== rix1 – Pre-rRNA-processing protein rix1 in Schizosaccharomyces pombe [P87243] ==

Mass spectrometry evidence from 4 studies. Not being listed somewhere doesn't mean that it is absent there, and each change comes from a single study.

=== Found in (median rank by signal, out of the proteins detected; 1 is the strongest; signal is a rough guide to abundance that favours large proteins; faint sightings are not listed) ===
• cultured cells: no. 1100 of 2400 (2 studies, 590 to 1700)

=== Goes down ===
• phosphate starvation for 12 h vs phosphate-replete medium — culture medium of Schizosaccharomyces pombe cells grown in defined synthetic medium for 12 h — 3.2× (n=3)

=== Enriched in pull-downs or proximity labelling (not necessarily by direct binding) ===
• Hap2-GFP pull-down vs untagged control — anti-GFP pull-downs from fission yeast cells — quantified only in Hap2-GFP bait (n=3)